== Apis mellifera 102654987 (Ras-related protein Rab-1A) ==

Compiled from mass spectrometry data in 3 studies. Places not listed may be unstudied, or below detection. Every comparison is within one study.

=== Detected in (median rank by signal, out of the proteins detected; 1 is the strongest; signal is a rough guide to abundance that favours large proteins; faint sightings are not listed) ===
  sperm [#350 of 3400 (1 study)]
  whole body [#400 of 1700 (1 study)]
  venom [#220 of 450 (1 study)]